== CHLRE_16g688550v5 (Uncharacterized protein) in Chlamydomonas reinhardtii ==

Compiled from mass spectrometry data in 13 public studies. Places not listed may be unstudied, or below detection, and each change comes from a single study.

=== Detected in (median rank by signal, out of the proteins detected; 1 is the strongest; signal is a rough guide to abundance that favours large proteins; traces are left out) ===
cultured cells  #1200 of 2800 (13 studies, middle half 940 to 1500)

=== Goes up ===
high light for 24 h vs normal light — Chlamydomonas reinhardtii cells grown photoautotrophically in TP medium (strains CC-124, CC-125 and CC-4375 IFT46::YFP) — 1.5× (n=12)
CP12 deletion vs wild type, at high CO2 — Chlamydomonas reinhardtii CC-4349 cells grown photoautotrophically — 2.3× (n=6)